Gramd3 GRAM domain-containing 3, Mus musculus

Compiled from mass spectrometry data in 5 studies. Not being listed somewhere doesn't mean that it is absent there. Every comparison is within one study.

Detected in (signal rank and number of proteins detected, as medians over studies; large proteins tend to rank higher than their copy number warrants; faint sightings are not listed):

- B cells — #4700 of 7500 (1 study)

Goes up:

- splenic CD23+ B cells from mice, purified and stimulated in vitro | TLR9 ligand added vs none, in wild-type B cells stimulated with anti-IgM and anti-CD40 | 1.7× (n=4)
- splenic CD23+ B cells from mice, purified and stimulated in vitro | TLR9 ligand added vs none, in Rock1 knockout B cells stimulated with anti-IgM and anti-CD40 | 1.7× (n=4)
- intestinal epithelial cells isolated from the colon of mice | wild-type Citrobacter rodentium infection vs uninfected | 1.5× (n=2)
- allograft tumors of mouse melanoma cells grown in C57BL/6 mice | Ndufs4 knockout vs non-targeting control | 1.4× (n=4)

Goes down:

- primary CD4+ T cells from mice transduced with an empty vector | CD3/CD28 activation for 48 h vs non-stimulated, empty vector | 2.1× (n=4)

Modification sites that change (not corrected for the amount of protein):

- S252 phosphorylation (Q9D2W5): quiescent primary lung fibroblasts from mice, grown to confluence in culture | 450 mOsm/l medium vs 350 mOsm/l control, both at 37 °C | 1.7× higher (n=2)
- S58 phosphorylation (Q9D2W5): quiescent primary lung fibroblasts from mice, grown to confluence in culture | 32 °C vs 37 °C, both in 350 mOsm/l medium | 1.3× lower (n=2)